## MEA1 Male-enhanced antigen 1 in Homo sapiens [Q16626]

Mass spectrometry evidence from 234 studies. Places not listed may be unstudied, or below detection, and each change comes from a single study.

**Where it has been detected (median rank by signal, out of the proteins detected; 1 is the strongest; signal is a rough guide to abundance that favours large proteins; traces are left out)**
germinal vesicle oocytes: rank 940 of 6000 (1 study)
QBI-293 cells: rank 1200 of 7000 (1 study)
SK-N-BE(2)-C cells: rank 1400 of 4700 (1 study)
EGI-1 cells: rank 1600 of 5800 (1 study)
VL-17A cells: rank 1700 of 6100 (1 study)
blastocyst: rank 1700 of 5800 (1 study)
H1299 cells: rank 1800 of 5900 (2 studies, 1700 to 1800)
Flp-In 293 cells: rank 2000 of 7700 (1 study)
NT2 cells: rank 1100 of 2200 (1 study)
prostate cancer cells: rank 2300 of 9600 (1 study)
iPSC-derived macrophages: rank 2300 of 9100 (1 study)
MelJuSo cells: rank 2000 of 6700 (1 study)
HEK293 Flp-In cells: rank 2400 of 8400 (1 study)
A2780 cells: rank 2300 of 7600 (2 studies, 2100 to 2600)
aortic smooth muscle cells: rank 2100 of 5300 (1 study)
HEK293T cells: rank 2400 of 6400 (14 studies, middle half 1600 to 3200)
HAP1 cells: rank 2800 of 8600 (3 studies, 2600 to 2900)
22Rv1 cells: rank 2300 of 6000 (3 studies, 1900 to 3500)
motor cortex: rank 1700 of 3000 (1 study)
HCT-15 cells: rank 2500 of 5900 (2 studies, 1700 to 3400)
2-cell embryo: rank 2600 of 6100 (1 study)
Panc-1 cells: rank 2700 of 6200 (6 studies, 1500 to 4600)
umbilical vein endothelial cells: rank 2700 of 6200 (2 studies, 2600 to 2800)
HEK293 cells: rank 2900 of 7000 (16 studies, middle half 2100 to 3500)
MDA-MB-231 cells: rank 2500 of 5200 (12 studies, middle half 1500 to 3300)
SW480 cells: rank 3000 of 7200 (2 studies, 2700 to 3300)
cholangiocytes: rank 3200 of 7500 (1 study)
T cells: rank 2700 of 5400 (1 study)
glioblastoma: rank 3300 of 8300 (2 studies, 3000 to 3600)
pancreatic cancer cell lines: rank 2200 of 3500 (1 study)
A375R cells: rank 2800 of 5600 (1 study)
1321N1 cells: rank 3900 of 11000 (1 study)
pluripotent stem cells: rank 2800 of 5600 (1 study)
HMC3 cells: rank 3400 of 8100 (2 studies, 3200 to 3600)
hTERT RPE-1 cells: rank 3500 of 7800 (2 studies, 2400 to 4600)
BeWo b30 cells: rank 2300 of 3400 (1 study)
MOLM-13 cells: rank 3200 of 6600 (2 studies, 1200 to 5300)
OCI-Ly1 cells: rank 3600 of 7900 (1 study)
glioma stem cells: rank 3500 of 7000 (1 study)
K562 cells: rank 3200 of 5900 (9 studies, middle half 1800 to 3600)
MOLT-4 cells: rank 3300 of 6100 (1 study)
EA.hy926 cells: rank 3700 of 7900 (2 studies, 3000 to 4500)
HEL cells: rank 3100 of 5500 (1 study)
luminal progenitor cells: rank 3200 of 5800 (1 study)
DAOY cells: rank 3300 of 5900 (2 studies, 2400 to 4100)
MIA PaCa-2 cells: rank 3300 of 6100 (3 studies, 2100 to 3600)
ES-2 cells: rank 3000 of 4800 (1 study)
melanoma cells: rank 3700 of 7400 (1 study)
dermal microvascular endothelial cells: rank 3600 of 6700 (2 studies, 2900 to 4200)
MCF10A cells: rank 3700 of 7400 (3 studies, 1600 to 4400)
HUVEC-CS cells: rank 3400 of 5900 (1 study)
aortic endothelial cells: rank 4100 of 8600 (1 study)
U937 cells: rank 3100 of 5100 (2 studies, 2200 to 4100)
MDA-MB-468 cells: rank 4000 of 8200 (2 studies, 3800 to 4100)
ovarian tumor: rank 4200 of 8900 (1 study)
DLD-1 cells: rank 4300 of 9300 (2 studies, 3300 to 5200)
HCT116 cells: rank 3900 of 7800 (7 studies, 3000 to 6500)
AGS cells: rank 3600 of 6400 (2 studies, 3300 to 3800)
lung endothelial cells: rank 4100 of 8500 (1 study)
Jurkat cells: rank 4100 of 8400 (3 studies, 3400 to 4800)
H9 embryonic stem cells: rank 3000 of 4600 (1 study)
NCI-H2030 cells: rank 3200 of 5000 (1 study)
endothelial colony forming cells: rank 4200 of 8300 (1 study)
A549-hACE2 cells (Homo sapiens with Severe acute respiratory syndrome coronavirus 2): rank 3800 of 6700 (1 study)
MDA-MB-231-LM2 cells: rank 3500 of 5600 (1 study)
brain endothelial cells: rank 4300 of 8500 (1 study)
NCI-H23 cells: rank 3600 of 6100 (2 studies, 2000 to 5200)
iPSC-derived midbrain progenitor cells: rank 3800 of 6700 (1 study)
jejunal enteroids: rank 3800 of 6700 (1 study)
HL-60 cells: rank 3400 of 5400 (3 studies, 1300 to 3900)
A375 cells: rank 3800 of 6500 (4 studies, 1800 to 4200)
HT-1080 cells: rank 4000 of 6900 (2 studies, 2600 to 5300)
SKOV3-IP1 cells: rank 3800 of 6300 (1 study)
A549-hACE2 cells: rank 3900 of 6700 (1 study)
kidney endothelial cells: rank 4400 of 8500 (1 study)
cardiac endothelial cells: rank 4400 of 8400 (1 study)
mammary xenograft tumor (Homo sapiens with Mus musculus): rank 4400 of 8300 (1 study)
embryonic stem cells: rank 4300 of 8100 (2 studies, 2600 to 6000)
neural stem cells: rank 4400 of 8400 (2 studies, 3100 to 5700)
SH-SY5Y cells: rank 4300 of 7900 (4 studies, 2400 to 6200)
MV4-11 cells: rank 4400 of 8100 (2 studies, 4100 to 4600)
PC-3 cells: rank 4600 of 9000 (1 study)
OVSAHO cells: rank 3400 of 5000 (1 study)
liver endothelial cells: rank 4500 of 8400 (1 study)
HUVEC: rank 4200 of 7500 (2 studies, 4100 to 4400)
U2OS cells: rank 4300 of 7600 (5 studies, 1900 to 5700)
Huh7 cells: rank 4700 of 9000 (4 studies, 3100 to 6500)
testis: rank 3800 of 5700 (1 study)
lymphoma cell lines: rank 4700 of 9100 (1 study)
blood outgrowth endothelial cells: rank 4500 of 8300 (1 study)
colon organoids: rank 4300 of 7400 (1 study)
colon cancer cells: rank 3900 of 6100 (1 study)
HFFF2 cells (Homo sapiens with Human betaherpesvirus 5): rank 4200 of 6800 (1 study)
HT-29 cells: rank 4600 of 8300 (2 studies, 4400 to 4800)
MCF-7 cells: rank 4500 of 8000 (3 studies, 1700 to 5000)
SW1463 cells: rank 4700 of 8600 (1 study)
LNCaP cells: rank 4800 of 8800 (1 study)
LP-1 cells: rank 4600 of 8100 (1 study)
BT-549 cells: rank 4500 of 7500 (1 study)
U1 cells (Homo sapiens with Human immunodeficiency virus 1): rank 4200 of 6400 (1 study)
cultured breast cell line: rank 4400 of 6900 (1 study)
A549 cells: rank 4800 of 8100 (8 studies, middle half 3800 to 5400)
GAMG cells: rank 4300 of 6600 (1 study)
HepG2 cells: rank 5000 of 8900 (2 studies, 3400 to 6600)
RC-K8 cells: rank 4700 of 7800 (1 study)
SNU-423 cells: rank 4400 of 6600 (1 study)
cancer cell lines: rank 4500 of 6900 (2 studies, 4400 to 4600)
MEG-01 cells: rank 4700 of 7400 (1 study)
WM239A cells: rank 4600 of 7100 (1 study)
iPSC-derived cardiomyocytes: rank 5800 of 11000 (1 study)
LM2 cells: rank 4800 of 7400 (1 study)
A549 cells (Homo sapiens with Influenza A virus): rank 4800 of 7300 (2 studies, 3800 to 5800)
PSN1 cells: rank 5400 of 8900 (1 study)
OPM-2 cells: rank 5300 of 8100 (1 study)
iPSC-derived dopaminergic neurons: rank 5600 of 8800 (1 study)
RKO cells: rank 5100 of 7400 (1 study)
SNU-C5 cells: rank 5300 of 8000 (1 study)
SK-MEL-28 cells: rank 6300 of 11000 (1 study)
A431 cells: rank 5400 of 7900 (1 study)
SNU-C5 cells (Homo sapiens with Escherichia coli): rank 5900 of 9100 (1 study)
ARPE-19 cells: rank 5700 of 8300 (1 study)
head and neck squamous cell carcinoma tumor: rank 6000 of 9200 (1 study)
Mast97 cells: rank 5900 of 8700 (1 study)
JJN-3 cells: rank 5900 of 8400 (1 study)
HaCaT cells: rank 6100 of 9000 (2 studies, 5500 to 6700)
NCI-H660 cells: rank 6400 of 9500 (1 study)
Merkel cell carcinoma xenograft tumor (Homo sapiens with Mus musculus): rank 6900 of 11000 (1 study)

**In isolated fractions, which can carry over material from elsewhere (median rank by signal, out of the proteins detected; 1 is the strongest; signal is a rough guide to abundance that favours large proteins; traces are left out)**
T-47D cells, extracellular vesicles: rank 180 of 690 (1 study)

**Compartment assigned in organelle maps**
cytosol: U2OS cells, Flp-In 293 cells, HEK293 cells
cytosol, including cytoskeleton: U251 cells

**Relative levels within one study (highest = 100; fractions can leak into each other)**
MDA-MB-231 cells 100, MDA-MB-468 cells 87, MDA-MB-453 cells 79, BT-549 cells 65, down to HCC2157 cells 31
SK-MEL-1 cells 100, SH-4 cells 76, G-361 cells 60, SK-MEL-3 cells 50, down to RPMI-7951 cells 28
PH5CH hepatocytes 100, HLE cells 90, SNU-387 cells 89, Hep3B cells 33, down to PLC/PRF/5 cells 2
PANC-1 cells 100, HPAC cells 30, Panc 10.05 cells 27, MIA PaCa-2 cells 22, down to SW1990 cells 5
PH5CH cells 100, HLE cells 90, SNU-387 cells 89, PH5CM-LTb1 cells 81, down to PLC/PRF/5 cells 2

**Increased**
gemcitabine (20 nM, 24 h) vs untreated — human A375 melanoma cells — 1.7x (n=3)
triple-negative breast tumor vs matched adjacent non-tumor tissue — surgically resected breast tissue from patients with triple-negative breast cancer — 3.2x (n=9)
chronic heat stress 39 °C for 1 day vs 37 °C, wild type — human HEK293T cells — 2.1x (n=3)
chronic heat stress 39 °C for 4 days vs 37 °C, wild type — human HEK293T cells — 1.8x (n=3)
10 µM DUBTAC A1 (48 h) vs DMSO — human Huh7 cells — 1.5x (n=3)
day 1 vs day 0 of neuronal differentiation — H9 human embryonic stem cells differentiating into induced neurons by NGN2 induction — 5.6x (n=2)
day 2 vs day 0 of neuronal differentiation — H9 human embryonic stem cells differentiating into induced neurons by NGN2 induction — 3x (n=2)
day 4 vs day 0 of neuronal differentiation — H9 human embryonic stem cells differentiating into induced neurons by NGN2 induction — 2.7x (n=2)
day 6 vs day 0 of neuronal differentiation — H9 human embryonic stem cells differentiating into induced neurons by NGN2 induction — 4.3x (n=2); this study has 3 more such comparisons
iPSC 201B7 vs parental dermal fibroblasts — human induced pluripotent stem cells 201B7 vs human dermal fibroblasts HDF1388 in culture — 1.9x (n=3)
MALAT1 knockdown vs negative control — human LM3 hepatocellular carcinoma cells — quantified only in MALAT1 knockdown (n=3)
FGF2 (24 h) vs control — human MCF-7 breast cancer cells — 3.7x (n=3)
FGF4 (24 h) vs control — human MCF-7 breast cancer cells — 2.7x (n=3)
3T3-L1A-derived extracellular vesicles (2 µg/ml, 48 h) vs untreated — human MCF-7 breast cancer cells — 1.6x (n=9)
10-fold excess cysteine vs complete medium (24 h) — human SKBR3 cells — 1.6x (n=3)
MPP8 knockout vs non-targeting control — human SK-N-BE2 neuroblastoma cells expressing Cas9 — quantified only in MPP8 knockout (n=3)

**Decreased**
6 Gy irradiation (48 h) vs untreated, in PBRM1 knockout cells — human 1BR3-hTERT immortalized fibroblasts — 2x (n=2)
2-cell embryo vs germinal vesicle oocyte — human oocytes and preimplantation embryos from clinically discarded material — 9x (n=2)
ancestral SARS-CoV-2 (3 days) vs not infected — human Calu-3 lung adenocarcinoma cells — 1.4x (n=3)
alpha variant SARS-CoV-2 (3 days) vs not infected — human Calu-3 lung adenocarcinoma cells — 1.3x (n=3)
FBL knockdown vs scrambled control, 96 h — cultured human cells — 2.5x (n=3)
14 days of differentiation (PBS) vs undifferentiated — human neural stem cells differentiated in culture for 14 days vs human neural stem cells in culture — 1.9x (n=3)
embryoid body differentiation vs undifferentiated stem cells — embryoid bodies differentiated from human H9 embryonic stem cells vs human H9 embryonic stem cells — 1.9x (n=3)
embryoid body differentiation vs undifferentiated stem cells — embryoid bodies differentiated from human HS980 embryonic stem cells vs human HS980 embryonic stem cells — 1.5x (n=3)
orthochromatic stage vs polychromatophilic stage — FACS-sorted erythroid cells from in vitro differentiation of human CD34+ hematopoietic stem and progenitor cells — quantified only in Poly (n=4)
gefitinib-resistant HCC827/GR vs parental HCC827 — human HCC827 lung adenocarcinoma cells — 2.5x (n=3)
FOXRED1 knockout vs wild type — human HEK293T cells — 2.5x (n=3)
NDUFA8 knockout vs wild type — human HEK293T cells — 2.3x (n=3)
NDUFAF1 knockout vs wild type — human HEK293T cells — 1.9x (n=3)
NDUFAF4 knockout vs wild type — human HEK293T cells — 2.7x (n=3)
NDUFB3 knockout vs wild type — human HEK293T cells — 2.2x (n=3)
14 days on 2D polystyrene vs day 0 — CD34-positive hematopoietic stem cells from mobilized peripheral blood of healthy donors, expanded in vitro — 1.8x (n=4)
14 days on 3D PDMS scaffolds vs day 0 — CD34-positive hematopoietic stem cells from mobilized peripheral blood of healthy donors, expanded in vitro — 1.8x (n=4)
vaccinia virus 8 h vs 18 h mock — human HFFF-TERT fibroblasts — 1.4x (n=3)
MVA infection with cytosine arabinoside (18 h) vs mock-infected — human HFFF-TERT telomerase-immortalised foreskin fibroblasts — 1.8x (n=2)
narciclasine (24 h) vs DMSO — human HMC3 microglial cells — 2.7x (n=3)
Torin2 (24 h) vs DMSO — human HMC3 microglial cells — 3.9x (n=3)
10 mM FAC with copper vs untreated — human Huh7 hepatoma cells — 1.7x (n=4)
10 mM FAC with copper vs 10 mM FAC alone — human Huh7 hepatoma cells — 1.7x (n=4)
replicative senescent vs proliferative, both ATP-supplemented — NP-40-soluble fraction of human IMR90 lung fibroblasts — 2.4x (n=4)
serum starvation (0.01% FBS, 1 day) vs complete medium — proliferative early-passage human IMR90 lung fibroblasts — 1.8x (n=3)
Ngn2-induced neurons (18 days) vs hiPSCs — human hiPSC-derived Ngn2-induced neurons vs human hiPSCs — 7.4x (n=2)
day 4 of differentiation vs day 0 iPSCs — human Ff-I01 iPSCs differentiated into hepatocyte-like cells in 2D culture — 1.6x (n=2)
day 7 of differentiation vs day 0 iPSCs — human Ff-I01 iPSCs differentiated into hepatocyte-like cells in 2D culture — 1.9x (n=3)
day 11 of differentiation vs day 0 iPSCs — human Ff-I01 iPSCs differentiated into hepatocyte-like cells in 2D culture — 2.3x (n=3)
day 13 of differentiation vs day 0 iPSCs — human Ff-I01 iPSCs differentiated into hepatocyte-like cells in 2D culture — 2.8x (n=3); this study has 2 more such comparisons
differentiation day 1 (24 h) vs proliferating myoblasts (day -1) — immortalized human KM155C25 skeletal muscle satellite cells — 2.5x (n=3)
differentiation day 2 (48 h) vs proliferating myoblasts (day -1) — immortalized human KM155C25 skeletal muscle satellite cells — 2.4x (n=3)
differentiation day 3 (72 h) vs proliferating myoblasts (day -1) — immortalized human KM155C25 skeletal muscle satellite cells — 2.3x (n=3)
differentiation day 4 (96 h) vs proliferating myoblasts (day -1) — immortalized human KM155C25 skeletal muscle satellite cells — 2.4x (n=3)
compound T (48 h) vs DMSO — human LNCaP cells — 1.8x (n=3)
tamoxifen-resistant (TAMR) vs parental, both serum-starved and unstimulated — human MCF7 breast cancer cells — 1.7x (n=3)
palbociclib (7 days) vs DMSO, in serum-containing medium — human MDA-MB-231 breast cancer cells — 1.7x (n=2)
palbociclib (7 days) vs DMSO, serum-free medium for the last 24 h — human MDA-MB-231 breast cancer cells — 1.7x (n=3)
JPH203 vs untreated — human MIA PaCa-2 pancreatic cancer cells — 1.4x (n=3)
dexamethasone vs solvent control — human MM1.S multiple myeloma cells — 1.5x (n=4)
dexamethasone plus spironolactone 10 µM vs solvent control — human MM1.S multiple myeloma cells — 1.7x (n=4)
E14 (1 µM, 18 h) vs DMSO — human MM.1S multiple myeloma cells — 2x (n=4)
ALKAL2 with lorlatinib vs ALKAL2 alone, 24 h — human NB1 neuroblastoma cells — 2x (n=2)
IFN-γ (48 h) vs no IFN-γ, both with negative control siRNA — human NCI-H1944 lung adenocarcinoma cells — 1.4x (n=3)
compound T (48 h) vs DMSO — human NCI-H660 cells — 2x (n=3)
EZH2 inhibitor vs DMSO — human OCI-Ly18 diffuse large B cell lymphoma cells — 1.5x (n=4)
DOT1L inhibitor plus EZH2 inhibitor vs DMSO — human OCI-Ly18 diffuse large B cell lymphoma cells — 1.6x (n=4)
RMC-7977 (168 h) vs DMSO — human PANC-1 pancreatic cancer cells — 1.6x (n=3)
compound T (48 h) vs DMSO — human PC3 cells — 2x (n=3)
day 3 vs day 0 of neuronal induction, 2D culture — human ReNcell neural stem cells differentiated into neurons — 1.5x (n=2)
day 8 vs day 0 of neuronal induction, 2D culture — human ReNcell neural stem cells differentiated into neurons — 1.4x (n=2)
day 18 vs day 0 of neuronal induction, 2D culture — human ReNcell neural stem cells differentiated into neurons — 1.8x (n=2)
day 3 vs day 0 of neuronal induction, 3D culture — human ReNcell neural stem cells differentiated into neurons — 1.5x (n=2); this study has 2 more such comparisons
retinoic acid in 10% FBS for 6 days vs undifferentiated — human SH-SY5Y neuroblastoma cells — 1.5x (n=3)
cysteine-free medium vs complete medium (24 h) — human SKBR3 cells — 1.8x (n=4)
500 nM decitabine vs untreated — human SKOV3-IP1 ovarian cancer cells — 1.6x (n=3)
DOT1L inhibitor plus EZH2 inhibitor vs DMSO — human SU-DHL-6 diffuse large B cell lymphoma cells — 1.8x (n=4)
20 nm ammonium gold nanoparticles (15 µg/mL, 24 h) vs untreated — undifferentiated human THP-1 monocytic cells — 3.5x (n=3)
MVA infection (12 h) vs mock-infected (12 h) — PMA-differentiated human THP-1 macrophages — 3x (n=2)
MVA infection with cytosine arabinoside (12 h) vs mock-infected (12 h) — PMA-differentiated human THP-1 macrophages — 2.4x (n=2)
PMA-differentiated M0 macrophages vs undifferentiated THP-1 monocytes — PMA-differentiated human THP-1 macrophages vs human THP-1 cells — 1.5x (n=3)
DON vs untreated — human U937 promonocytic cells — 1.4x (n=3)

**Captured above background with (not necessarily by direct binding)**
GFP-TRIB3 pull-down vs GFP alone — anti-GFP pull-downs from human HEK293T cells transiently expressing GFP-fusion proteins — quantified only in TRIB3 WT (n=3)
GFP-TRIB3 N-terminal deletion pull-down vs GFP alone — anti-GFP pull-downs from human HEK293T cells transiently expressing GFP-fusion proteins — quantified only in TRIB3 dN (n=3)
GFP-TRIB3 C-terminal deletion pull-down vs GFP alone — anti-GFP pull-downs from human HEK293T cells transiently expressing GFP-fusion proteins — quantified only in TRIB3 dC (n=3)

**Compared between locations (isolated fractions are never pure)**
HepG2 cells vs PH5CH hepatocytes — Homo sapiens — 33x lower (n=3)

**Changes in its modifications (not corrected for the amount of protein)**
S114 phosphorylation (Q16626): 2 µM rosiglitazone vs solvent control — differentiated human SGBS adipocytes at day 12 — 1.6x higher (n=4)
S181 phosphorylation (Q16626): MRTX1257 (24 h) vs DMSO — human NCI-H358 lung cancer cells — 1.7x lower (n=4)
S181 phosphorylation (Q16626): vvDD-IL2 vaccinia virus infection vs mock — human PANC-1 pancreatic carcinoma cells — 1.8x lower (n=4)